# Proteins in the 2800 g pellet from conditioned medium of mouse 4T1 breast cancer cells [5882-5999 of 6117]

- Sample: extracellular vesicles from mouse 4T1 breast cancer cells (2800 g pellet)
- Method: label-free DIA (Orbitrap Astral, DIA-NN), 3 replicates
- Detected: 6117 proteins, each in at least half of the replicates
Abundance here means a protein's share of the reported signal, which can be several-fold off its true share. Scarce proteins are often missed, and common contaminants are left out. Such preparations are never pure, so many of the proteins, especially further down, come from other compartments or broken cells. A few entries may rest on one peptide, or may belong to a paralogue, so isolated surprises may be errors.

{"rank": 5882, "gene": "Dnmt3a", "name": "DNA (cytosine-5)-methyltransferase 3A", "share (ppm)": 1.5, "seen in": "2/3", "usual location": "nucleus and chromosome"}
{"rank": 5883, "gene": "Irf6", "name": "Interferon regulatory factor 6", "share (ppm)": 1.5, "seen in": "2/3", "usual location": "nucleus and cytoplasm"}
{"rank": 5884, "gene": "Fam120c", "name": "Constitutive coactivator of PPAR-gamma-like protein 2", "share (ppm)": 1.5, "seen in": "2/3", "usual location": ""}
{"rank": 5885, "gene": "Ttc33", "name": "Tetratricopeptide repeat protein 33", "share (ppm)": 1.5, "seen in": "3/3", "usual location": ""}
{"rank": 5886, "gene": "Rrp7a", "name": "Ribosomal RNA-processing protein 7 homolog A", "share (ppm)": 1.5, "seen in": "2/3", "usual location": "nucleus and nucleolus"}
{"rank": 5887, "gene": "Uhrf1", "name": "E3 ubiquitin-protein ligase UHRF1", "share (ppm)": 1.5, "seen in": "2/3", "usual location": "nucleus"}
{"rank": 5888, "gene": "Mpo", "name": "Myeloperoxidase", "share (ppm)": 1.5, "seen in": "2/3", "usual location": "lysosome"}
{"rank": 5889, "gene": "Mpp2", "name": "MAGUK p55 subfamily member 2", "share (ppm)": 1.5, "seen in": "3/3", "usual location": "cell projection and dendrite"}
{"rank": 5890, "gene": "Ythdc2", "name": "3'-5' RNA helicase YTHDC2", "share (ppm)": 1.5, "seen in": "3/3", "usual location": "cytoplasm and perinuclear region"}
{"rank": 5891, "gene": "Fastkd1", "name": "FAST kinase domain-containing protein 1, mitochondrial", "share (ppm)": 1.5, "seen in": "2/3", "usual location": "mitochondrion"}
{"rank": 5892, "gene": "Dok1", "name": "Docking protein 1", "share (ppm)": 1.5, "seen in": "2/3", "usual location": "cytoplasm and nucleus"}
{"rank": 5893, "gene": "Sema7a", "name": "Semaphorin-7A", "share (ppm)": 1.5, "seen in": "2/3", "usual location": "cell membrane"}
{"rank": 5894, "gene": "Sh3rf1", "name": "E3 ubiquitin-protein ligase SH3RF1", "share (ppm)": 1.5, "seen in": "3/3", "usual location": "cytoplasm and perinuclear region"}
{"rank": 5895, "gene": "Cdc37l1", "name": "Hsp90 co-chaperone Cdc37-like 1", "share (ppm)": 1.5, "seen in": "2/3", "usual location": "cytoplasm"}
{"rank": 5896, "gene": "Ints2", "name": "Integrator complex subunit 2", "share (ppm)": 1.5, "seen in": "2/3", "usual location": "nucleus and cytoplasm"}
{"rank": 5897, "gene": "Yy1", "name": "Transcriptional repressor protein YY1", "share (ppm)": 1.5, "seen in": "3/3", "usual location": "nucleus and cytoplasm"}
{"rank": 5898, "gene": "Rap1gap", "name": "Rap1 GTPase-activating protein 1", "share (ppm)": 1.5, "seen in": "2/3", "usual location": "Golgi"}
{"rank": 5899, "gene": "Ehmt1", "name": "Histone-lysine N-methyltransferase EHMT1", "share (ppm)": 1.5, "seen in": "3/3", "usual location": "nucleus and chromosome"}
{"rank": 5900, "gene": "Naa38", "name": "N-alpha-acetyltransferase 38, NatC auxiliary subunit", "share (ppm)": 1.5, "seen in": "2/3", "usual location": "cytoplasm and nucleus"}
{"rank": 5901, "gene": "Reck", "name": "Reversion-inducing cysteine-rich protein with Kazal motifs", "share (ppm)": 1.5, "seen in": "3/3", "usual location": "cell membrane"}
{"rank": 5902, "gene": "Paxbp1", "name": "PAX3- and PAX7-binding protein 1", "share (ppm)": 1.5, "seen in": "2/3", "usual location": "nucleus"}
{"rank": 5903, "gene": "Col3a1", "name": "Collagen alpha-1(III) chain", "share (ppm)": 1.5, "seen in": "3/3", "usual location": "secreted and extracellular space"}
{"rank": 5904, "gene": "Cdin1", "name": "CDAN1-interacting nuclease 1", "share (ppm)": 1.5, "seen in": "2/3", "usual location": "nucleus and cytoplasm"}
{"rank": 5905, "gene": "Kti12", "name": "Protein KTI12 homolog", "share (ppm)": 1.5, "seen in": "3/3", "usual location": ""}
{"rank": 5906, "gene": "Ssu72", "name": "RNA polymerase II subunit A C-terminal domain phosphatase SSU72", "share (ppm)": 1.5, "seen in": "2/3", "usual location": "nucleus and cytoplasm"}
{"rank": 5907, "gene": "Metrnl", "name": "Meteorin-like protein", "share (ppm)": 1.5, "seen in": "3/3", "usual location": "secreted"}
{"rank": 5908, "gene": "Ncoa5", "name": "Nuclear receptor coactivator 5", "share (ppm)": 1.4, "seen in": "2/3", "usual location": "nucleus"}
{"rank": 5909, "gene": "Thap12", "name": "52 kDa repressor of the inhibitor of the protein kinase", "share (ppm)": 1.4, "seen in": "3/3", "usual location": ""}
{"rank": 5910, "gene": "Ifit3", "name": "Interferon-induced protein with tetratricopeptide repeats 3", "share (ppm)": 1.4, "seen in": "3/3", "usual location": "cytoplasm and mitochondrion"}
{"rank": 5911, "gene": "Plek", "name": "Pleckstrin", "share (ppm)": 1.4, "seen in": "3/3", "usual location": ""}
{"rank": 5912, "gene": "Oxr1", "name": "Oxidation resistance protein 1", "share (ppm)": 1.4, "seen in": "3/3", "usual location": "mitochondrion and nucleus"}
{"rank": 5913, "gene": "Hdac3", "name": "Histone deacetylase 3", "share (ppm)": 1.4, "seen in": "2/3", "usual location": "nucleus and chromosome"}
{"rank": 5914, "gene": "Trmt44", "name": "Probable tRNA (uracil-O(2)-)-methyltransferase", "share (ppm)": 1.4, "seen in": "3/3", "usual location": "cytoplasm"}
{"rank": 5915, "gene": "Ift27", "name": "Intraflagellar transport protein 27 homolog", "share (ppm)": 1.4, "seen in": "2/3", "usual location": "cell projection and cilium"}
{"rank": 5916, "gene": "Pcmtd2", "name": "Protein-L-isoaspartate O-methyltransferase domain-containing protein 2", "share (ppm)": 1.4, "seen in": "2/3", "usual location": "cytoplasm"}
{"rank": 5917, "gene": "Ddx24", "name": "ATP-dependent RNA helicase DDX24", "share (ppm)": 1.4, "seen in": "2/3", "usual location": "cytoplasm and nucleus"}
{"rank": 5918, "gene": "Chdh", "name": "Choline dehydrogenase, mitochondrial", "share (ppm)": 1.4, "seen in": "2/3", "usual location": "mitochondrion"}
{"rank": 5919, "gene": "Hira", "name": "Protein HIRA", "share (ppm)": 1.4, "seen in": "2/3", "usual location": "nucleus and pml body"}
{"rank": 5920, "gene": "Sav1", "name": "Protein salvador homolog 1", "share (ppm)": 1.4, "seen in": "2/3", "usual location": "nucleus and cytoplasm"}
{"rank": 5921, "gene": "Gatc", "name": "Glutamyl-tRNA(Gln) amidotransferase subunit C, mitochondrial", "share (ppm)": 1.4, "seen in": "2/3", "usual location": "mitochondrion"}
{"rank": 5922, "gene": "Rbsn", "name": "Rabenosyn-5", "share (ppm)": 1.4, "seen in": "2/3", "usual location": "cell membrane and early endosome membrane"}
{"rank": 5923, "gene": "Uvrag", "name": "UV radiation resistance-associated protein", "share (ppm)": 1.4, "seen in": "3/3", "usual location": "late endosome and lysosome"}
{"rank": 5924, "gene": "Mrps18c", "name": "Small ribosomal subunit protein bS18m", "share (ppm)": 1.4, "seen in": "3/3", "usual location": "mitochondrion"}
{"rank": 5925, "gene": "Rffl", "name": "E3 ubiquitin-protein ligase rififylin", "share (ppm)": 1.4, "seen in": "2/3", "usual location": "cytoplasm and cytosol"}
{"rank": 5926, "gene": "Agfg2", "name": "Arf-GAP domain and FG repeat-containing protein 2", "share (ppm)": 1.4, "seen in": "2/3", "usual location": ""}
{"rank": 5927, "gene": "Cxxc1", "name": "CXXC-type zinc finger protein 1", "share (ppm)": 1.4, "seen in": "2/3", "usual location": "nucleus"}
{"rank": 5928, "gene": "Neurl3", "name": "E3 ubiquitin-protein ligase NEURL3", "share (ppm)": 1.4, "seen in": "2/3", "usual location": "cytoplasm"}
{"rank": 5929, "gene": "Adgrl1", "name": "Adhesion G protein-coupled receptor L1", "share (ppm)": 1.4, "seen in": "2/3", "usual location": "cell membrane and cell projection"}
{"rank": 5930, "gene": "Eif2ak4", "name": "eIF-2-alpha kinase GCN2", "share (ppm)": 1.4, "seen in": "3/3", "usual location": "cytoplasm"}
{"rank": 5931, "gene": "Cmtr2", "name": "Cap-specific mRNA (nucleoside-2'-O-)-methyltransferase 2", "share (ppm)": 1.4, "seen in": "2/3", "usual location": "nucleus and cytoplasm"}
{"rank": 5932, "gene": "Gmeb1", "name": "Glucocorticoid modulatory element-binding protein 1", "share (ppm)": 1.4, "seen in": "2/3", "usual location": "nucleus and cytoplasm"}
{"rank": 5933, "gene": "Rbm42", "name": "RNA-binding protein 42", "share (ppm)": 1.4, "seen in": "2/3", "usual location": "nucleus and cytoplasm"}
{"rank": 5934, "gene": "Mrps14", "name": "Small ribosomal subunit protein uS14m", "share (ppm)": 1.4, "seen in": "3/3", "usual location": "mitochondrion"}
{"rank": 5935, "gene": "Utp25", "name": "U3 small nucleolar RNA-associated protein 25 homolog", "share (ppm)": 1.4, "seen in": "2/3", "usual location": "nucleus and nucleolus"}
{"rank": 5936, "gene": "Jund", "name": "Transcription factor JunD", "share (ppm)": 1.4, "seen in": "2/3", "usual location": "nucleus"}
{"rank": 5937, "gene": "Wdsub1", "name": "WD repeat, SAM and U-box domain-containing protein 1", "share (ppm)": 1.4, "seen in": "3/3", "usual location": ""}
{"rank": 5938, "gene": "Ankib1", "name": "Ankyrin repeat and IBR domain-containing protein 1", "share (ppm)": 1.3, "seen in": "2/3", "usual location": ""}
{"rank": 5939, "gene": "Zfyve19", "name": "Abscission/NoCut checkpoint regulator", "share (ppm)": 1.3, "seen in": "2/3", "usual location": "cytoplasm and cytoskeleton"}
{"rank": 5940, "gene": "S100a1", "name": "Protein S100-A1", "share (ppm)": 1.3, "seen in": "2/3", "usual location": "cytoplasm and sarcoplasmic reticulum"}
{"rank": 5941, "gene": "Eef2k", "name": "Eukaryotic elongation factor 2 kinase", "share (ppm)": 1.3, "seen in": "2/3", "usual location": ""}
{"rank": 5942, "gene": "Pten", "name": "Phosphatidylinositol 3,4,5-trisphosphate 3-phosphatase and dual-specificity protein phosphatase PTEN", "share (ppm)": 1.3, "seen in": "2/3", "usual location": "cytoplasm and nucleus"}
{"rank": 5943, "gene": "Lpar2", "name": "Lysophosphatidic acid receptor 2", "share (ppm)": 1.3, "seen in": "3/3", "usual location": "cell surface and cell membrane"}
{"rank": 5944, "gene": "Trim41", "name": "E3 ubiquitin-protein ligase TRIM41", "share (ppm)": 1.3, "seen in": "2/3", "usual location": "cytoplasm and nucleus"}
{"rank": 5945, "gene": "Fmn1", "name": "Formin-1", "share (ppm)": 1.3, "seen in": "3/3", "usual location": "nucleus and cytoplasm"}
{"rank": 5946, "gene": "Fam193b", "name": "Protein FAM193B", "share (ppm)": 1.3, "seen in": "2/3", "usual location": "cytoplasm and nucleus"}
{"rank": 5947, "gene": "Ckap2l", "name": "Cytoskeleton-associated protein 2-like", "share (ppm)": 1.3, "seen in": "2/3", "usual location": "cytoplasm and cytoskeleton"}
{"rank": 5948, "gene": "Tbp", "name": "TATA-box-binding protein", "share (ppm)": 1.3, "seen in": "2/3", "usual location": "nucleus"}
{"rank": 5949, "gene": "Tspan1", "name": "Tetraspanin-1", "share (ppm)": 1.3, "seen in": "2/3", "usual location": "lysosome"}
{"rank": 5950, "gene": "Cdan1", "name": "Codanin-1", "share (ppm)": 1.3, "seen in": "2/3", "usual location": "cytoplasm and nucleus"}
{"rank": 5951, "gene": "Fmc1", "name": "Protein FMC1 homolog", "share (ppm)": 1.3, "seen in": "2/3", "usual location": "mitochondrion"}
{"rank": 5952, "gene": "B2m", "name": "Beta-2-microglobulin", "share (ppm)": 1.3, "seen in": "2/3", "usual location": "secreted"}
{"rank": 5953, "gene": "Bsdc1", "name": "BSD domain-containing protein 1", "share (ppm)": 1.3, "seen in": "3/3", "usual location": ""}
{"rank": 5954, "gene": "Tbc1d22a", "name": "TBC1 domain family member 22A", "share (ppm)": 1.3, "seen in": "2/3", "usual location": ""}
{"rank": 5955, "gene": "Tgfb1", "name": "Transforming growth factor beta-1 proprotein", "share (ppm)": 1.3, "seen in": "3/3", "usual location": "secreted and extracellular space"}
{"rank": 5956, "gene": "Haus7", "name": "HAUS augmin-like complex subunit 7", "share (ppm)": 1.3, "seen in": "3/3", "usual location": "cytoplasm and cytoskeleton"}
{"rank": 5957, "gene": "Phldb2", "name": "Pleckstrin homology-like domain family B member 2", "share (ppm)": 1.3, "seen in": "2/3", "usual location": "cytoplasm and membrane"}
{"rank": 5958, "gene": "Ythdc1", "name": "YTH domain-containing protein 1", "share (ppm)": 1.3, "seen in": "2/3", "usual location": "nucleus"}
{"rank": 5959, "gene": "Taf2", "name": "Transcription initiation factor TFIID subunit 2", "share (ppm)": 1.3, "seen in": "2/3", "usual location": "nucleus"}
{"rank": 5960, "gene": "Taf6l", "name": "TAF6-like RNA polymerase II p300/CBP-associated factor-associated factor 65 kDa subunit 6L", "share (ppm)": 1.2, "seen in": "2/3", "usual location": "nucleus"}
{"rank": 5961, "gene": "Faap100", "name": "Fanconi anemia core complex-associated protein 100", "share (ppm)": 1.2, "seen in": "2/3", "usual location": "nucleus"}
{"rank": 5962, "gene": "Spc25", "name": "Kinetochore protein Spc25", "share (ppm)": 1.2, "seen in": "2/3", "usual location": "nucleus and chromosome"}
{"rank": 5963, "gene": "Pigm", "name": "GPI alpha-1,4-mannosyltransferase I, catalytic subunit", "share (ppm)": 1.2, "seen in": "3/3", "usual location": "endoplasmic reticulum"}
{"rank": 5964, "gene": "Fap", "name": "Prolyl endopeptidase FAP", "share (ppm)": 1.2, "seen in": "2/3", "usual location": "cell surface and cell membrane"}
{"rank": 5965, "gene": "Raf1", "name": "RAF proto-oncogene serine/threonine-protein kinase", "share (ppm)": 1.2, "seen in": "2/3", "usual location": "cytoplasm and cell membrane"}
{"rank": 5966, "gene": "Trub2", "name": "Pseudouridylate synthase TRUB2, mitochondrial", "share (ppm)": 1.2, "seen in": "3/3", "usual location": "mitochondrion"}
{"rank": 5967, "gene": "H1-6", "name": "Histone H1t", "share (ppm)": 1.2, "seen in": "2/3", "usual location": "nucleus and chromosome"}
{"rank": 5968, "gene": "Atxn1l", "name": "Ataxin-1-like", "share (ppm)": 1.2, "seen in": "2/3", "usual location": "nucleus and cell projection"}
{"rank": 5969, "gene": "Iqce", "name": "IQ domain-containing protein E", "share (ppm)": 1.2, "seen in": "2/3", "usual location": "cell projection and cilium membrane"}
{"rank": 5970, "gene": "Wdr7", "name": "WD repeat-containing protein 7", "share (ppm)": 1.2, "seen in": "3/3", "usual location": ""}
{"rank": 5971, "gene": "Srr", "name": "Serine racemase", "share (ppm)": 1.2, "seen in": "3/3", "usual location": ""}
{"rank": 5972, "gene": "Fam114a1", "name": "Protein Noxp20", "share (ppm)": 1.2, "seen in": "2/3", "usual location": "cytoplasm"}
{"rank": 5973, "gene": "Gpn1", "name": "GPN-loop GTPase 1", "share (ppm)": 1.2, "seen in": "3/3", "usual location": "cytoplasm and nucleus"}
{"rank": 5974, "gene": "Pex26", "name": "Peroxisome assembly protein 26", "share (ppm)": 1.2, "seen in": "2/3", "usual location": "peroxisome"}
{"rank": 5975, "gene": "Rtf2", "name": "Replication termination factor 2", "share (ppm)": 1.2, "seen in": "2/3", "usual location": "chromosome"}
{"rank": 5976, "gene": "Prpf39", "name": "Pre-mRNA-processing factor 39", "share (ppm)": 1.2, "seen in": "2/3", "usual location": "nucleus"}
{"rank": 5977, "gene": "Kdf1", "name": "Keratinocyte differentiation factor 1", "share (ppm)": 1.1, "seen in": "2/3", "usual location": "cytoplasm and cell junction"}
{"rank": 5978, "gene": "Trub1", "name": "Pseudouridylate synthase TRUB1", "share (ppm)": 1.1, "seen in": "2/3", "usual location": "nucleus and cytoplasm"}
{"rank": 5979, "gene": "Pfn3", "name": "Profilin-3", "share (ppm)": 1.1, "seen in": "2/3", "usual location": "cytoplasm and cytoskeleton"}
{"rank": 5980, "gene": "Samd4b", "name": "Protein Smaug homolog 2", "share (ppm)": 1.1, "seen in": "3/3", "usual location": "cytoplasm and nucleus"}
{"rank": 5981, "gene": "Hus1", "name": "Checkpoint protein HUS1", "share (ppm)": 1.1, "seen in": "2/3", "usual location": "nucleus and cytoplasm"}
{"rank": 5982, "gene": "Pglyrp2", "name": "N-acetylmuramoyl-L-alanine amidase", "share (ppm)": 1.1, "seen in": "2/3", "usual location": "secreted and membrane"}
{"rank": 5983, "gene": "Ccna2", "name": "Cyclin-A2", "share (ppm)": 1.1, "seen in": "2/3", "usual location": "nucleus and cytoplasm"}
{"rank": 5984, "gene": "Madd", "name": "MAP kinase-activating death domain protein", "share (ppm)": 1.1, "seen in": "2/3", "usual location": "cell membrane and cytoplasm"}
{"rank": 5985, "gene": "Mrm2", "name": "rRNA methyltransferase 2, mitochondrial", "share (ppm)": 1.1, "seen in": "2/3", "usual location": "mitochondrion"}
{"rank": 5986, "gene": "Irs2", "name": "Insulin receptor substrate 2", "share (ppm)": 1.1, "seen in": "2/3", "usual location": "cytoplasm and cytosol"}
{"rank": 5987, "gene": "Rbm43", "name": "RNA-binding protein 43", "share (ppm)": 1.1, "seen in": "2/3", "usual location": ""}
{"rank": 5988, "gene": "Marchf8", "name": "E3 ubiquitin-protein ligase MARCHF8", "share (ppm)": 1.1, "seen in": "2/3", "usual location": "Golgi and endoplasmic reticulum"}
{"rank": 5989, "gene": "Dcbld1", "name": "Discoidin, CUB and LCCL domain-containing protein 1", "share (ppm)": 1.1, "seen in": "3/3", "usual location": "membrane"}
{"rank": 5990, "gene": "Snx16", "name": "Sorting nexin-16", "share (ppm)": 1.1, "seen in": "2/3", "usual location": "early endosome membrane and late endosome membrane"}
{"rank": 5991, "gene": "Sh3d19", "name": "SH3 domain-containing protein 19", "share (ppm)": 1.1, "seen in": "2/3", "usual location": "cytoplasm"}
{"rank": 5992, "gene": "Pdcd2", "name": "Programmed cell death protein 2", "share (ppm)": 1.1, "seen in": "2/3", "usual location": "nucleus"}
{"rank": 5993, "gene": "Abl2", "name": "Tyrosine-protein kinase ABL2", "share (ppm)": 1.1, "seen in": "2/3", "usual location": "cytoplasm and cytoskeleton"}
{"rank": 5994, "gene": "Fbxo21", "name": "F-box only protein 21", "share (ppm)": 1.1, "seen in": "2/3", "usual location": ""}
{"rank": 5995, "gene": "Akt3", "name": "RAC-gamma serine/threonine-protein kinase", "share (ppm)": 1.1, "seen in": "2/3", "usual location": "nucleus and cytoplasm"}
{"rank": 5996, "gene": "Telo2", "name": "Telomere length regulation protein TEL2 homolog", "share (ppm)": 1.1, "seen in": "2/3", "usual location": "cytoplasm and membrane"}
{"rank": 5997, "gene": "Tead1", "name": "Transcriptional enhancer factor TEF-1", "share (ppm)": 1.1, "seen in": "2/3", "usual location": "nucleus"}
{"rank": 5998, "gene": "Timp3", "name": "Metalloproteinase inhibitor 3", "share (ppm)": 1.1, "seen in": "3/3", "usual location": "secreted and extracellular space"}
{"rank": 5999, "gene": "Etfrf1", "name": "Electron transfer flavoprotein regulatory factor 1", "share (ppm)": 1.1, "seen in": "2/3", "usual location": "mitochondrion"}